Title: Chlamydomonas reinhardtii Paladin (CHLRE_01g054800v5)

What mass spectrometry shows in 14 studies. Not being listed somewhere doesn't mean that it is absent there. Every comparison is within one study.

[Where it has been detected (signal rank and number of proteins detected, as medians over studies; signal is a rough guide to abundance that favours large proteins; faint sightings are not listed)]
cultured cells | no. 1200 of 2800 (13 studies, middle half 1100 to 1600)

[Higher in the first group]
very low CO2 (24 h) vs high CO2, in wild type — Chlamydomonas reinhardtii CC-4349 cells grown photoautotrophically — 3× (n=6)

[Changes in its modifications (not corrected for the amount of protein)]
T900 phosphorylation (CHLRE_01g054800v5): high light for 24 h vs normal light — Chlamydomonas reinhardtii cells grown photoautotrophically in TP medium (strains CC-124, CC-125 and CC-4375 IFT46::YFP) — 6.6× higher (n=12)